## Zea mays Q9ZT66 Endo-1,3;1,4-beta-D-glucanase

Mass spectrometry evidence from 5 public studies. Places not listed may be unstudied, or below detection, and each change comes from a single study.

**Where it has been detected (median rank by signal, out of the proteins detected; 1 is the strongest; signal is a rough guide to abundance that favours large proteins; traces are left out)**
root; no. 290 of 1100 (2 studies, 32 to 540)
leaf; no. 820 of 1500 (1 study)

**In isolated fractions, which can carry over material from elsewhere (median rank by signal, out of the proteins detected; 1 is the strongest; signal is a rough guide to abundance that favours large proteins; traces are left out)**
root apoplast, apoplastic fluid; no. 67 of 1200 (1 study)
root, soluble fraction; no. 150 of 1100 (1 study)
leaf, depleted of abundant proteins; no. 570 of 2100 (1 study)